Title: Homo sapiens Calcium-activated chloride channel regulator 1 (CLCA1)

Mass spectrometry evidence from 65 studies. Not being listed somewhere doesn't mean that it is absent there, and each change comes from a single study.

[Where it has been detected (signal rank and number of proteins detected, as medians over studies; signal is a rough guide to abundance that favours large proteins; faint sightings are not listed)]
  colon goblet cells — #7 of 6800 (1 study)
  terminal ileum — #7 of 1500 (1 study)
  ileum — #18 of 3500 (1 study)
  ascending colon — #21 of 2300 (1 study)
  proximal colon — #19 of 1600 (1 study)
  municipal wastewater influent (microbial community with Homo sapiens) — #46 of 9000 (1 study)
  feces — #12 of 610 (1 study)
  colon mucosa — #34 of 3700 (4 studies, 16 to 98)
  intestine — #27 of 2400 (2 studies, 20 to 34)
  gut microbiome (microbial community with Homo sapiens) — #16 of 790 (1 study)
  ileal surface epithelium — #19 of 1100 (1 study)
  choroid plexus organoids — #52 of 6300 (1 study)
  distal colon — #26 of 1600 (1 study)
  transplanted colon organoids — #51 of 4700 (1 study)
  jejunal mucosa — #75 of 6400 (1 study)
  colon — #57 of 3500 (10 studies, middle half 41 to 130)
  colon organoids — #87 of 7500 (1 study)
  feces (microbial community with Homo sapiens) — #24 of 500 (4 studies, 8 to 85)
  stool — #24 of 370 (1 study)
  stool microbiome (microbial community with Homo sapiens) — #34 of 720 (1 study)
  colorectal adenoma — #110 of 5200 (2 studies, 98 to 130)
  pancreatic stroma — #170 of 5300 (1 study)
  small intestine epithelium — #87 of 890 (1 study)
  duodenum — #180 of 1300 (2 studies, 52 to 310)
  rectal cancer — #350 of 4000 (1 study)
  amniotic fluid — #250 of 1700 (2 studies, 200 to 300)
  appendix — #310 of 2000 (1 study)
  jejunal enterocytes — #550 of 6200 (1 study)
  colorectal tumor — #630 of 4000 (5 studies, 420 to 2200)
  iPSC-derived cardioids — #1000 of 4600 (1 study)
  exocrine pancreas parenchyma — #1500 of 5900 (1 study)
  colon submucosa/wall — #1200 of 3000 (1 study)
  urine — #1300 of 2300 (1 study)
  bronchoalveolar lavage fluid — #2200 of 4600 (1 study)
  pancreatic tumor — #3300 of 8200 (2 studies, 2000 to 4700)
  esophagus — #2300 of 3400 (1 study)
  iPSC-derived cardiomyocytes — #4000 of 6000 (1 study)

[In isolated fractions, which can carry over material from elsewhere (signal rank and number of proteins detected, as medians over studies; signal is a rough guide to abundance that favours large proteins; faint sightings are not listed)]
  feces, insoluble pellet (microbial community with Homo sapiens) — #10 of 67 (1 study)
  appendix, lysosome-enriched fraction — #89 of 2100 (1 study)
  amniotic fluid, extracellular vesicles — #150 of 3400 (3 studies, 27 to 240)
  wastewater, soluble fraction (Homo sapiens with Sus scrofa with Gallus gallus with Bos taurus with Rattus norvegicus with Mus musculus) — #120 of 620 (1 study)
  amniotic fluid, depleted of abundant proteins (Homo sapiens with Human cytomegalovirus) — #170 of 960 (1 study)
  MEG-01 cells, secretome — #300 of 2300 (1 study)

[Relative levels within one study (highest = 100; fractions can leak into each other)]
  terminal ileum 100, proximal colon 29, distal colon 26

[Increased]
  goblet cells vs stem cells, in goblet cells of human colon organoids grown in vitro vs stem cells of human colon organoids grown in vitro: 3.8x (n=3)
  Barrett's esophagus vs normal esophagus, in esophageal biopsies from humans: 2.2x (n=5)
  basal-out suspension culture vs Matrigel culture, both in differentiation medium for 6 days, in human jejunal enteroids derived from adult stem cells: 41x (n=4)
  signet ring carcinoma cells vs non-cancerous epithelial cells, in laser-microdissected cells from formalin-fixed prostate tissue of a patient with signet ring cell carcinoma: 18x (n=3)

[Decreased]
  about 31-33 weeks vs about 20 weeks of gestation, in albumin-depleted amniotic fluid from pregnant women: 7x (n=7)
  term vs second trimester gestation, in extracellular vesicles isolated from human amniotic fluid: 22x (n=6)
  Crohn's disease affected area vs control, in ascending colon biopsies from pediatric patients: 4.5x (n=32)
  ulcerative colitis affected area vs control, in ascending colon biopsies from pediatric patients: 4.3x (n=30)
  Crohn's disease affected area vs non-affected area, in ascending colon biopsies from pediatric patients: 3.4x (n=32)
  colon tumour vs non-tumour mucosa, in extracellular vesicles isolated from the interstitium of human colon tissue: 5.3x (n=10)
  primary colorectal cancer tumour vs normal colon tissue, in formalin-fixed paraffin-embedded tissue from colorectal cancer patients: 21x (n=16)
  primary colorectal carcinoma vs normal adjacent mucosa, in colon tissue of patients with metastatic colorectal cancer: 120x (n=4)
  colorectal cancer tumor vs adjacent normal tissue, in colon tissue from colorectal cancer patients: 13x (n=45)
  colorectal cancer vs adenoma, in colorectal carcinoma tissue vs colorectal adenoma tissue: 9.8x (n=30)
  ulcer edge vs paired non-involved tissue, in ileal biopsies from patients with Crohn's disease: 1.8x (n=8)
  liver metastasis vs normal adjacent colon mucosa, in liver tissue of patients with metastatic colorectal cancer vs colon tissue of patients with metastatic colorectal cancer: 79x (n=4)